COX20 cytochrome C oxidase assembly factor (COX20), Equus caballus [ENSECAP00000006102]

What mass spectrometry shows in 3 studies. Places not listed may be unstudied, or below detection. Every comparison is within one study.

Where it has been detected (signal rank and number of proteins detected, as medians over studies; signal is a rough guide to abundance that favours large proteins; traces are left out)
• left ventricle	#1900 of 3600 (2 studies, 1500 to 2300)
• left atrium	#1700 of 3100 (3 studies, 550 to 2200)
• right atrium	#2000 of 3900 (2 studies, 1600 to 2400)
• right ventricle	#2400 of 4600 (1 study)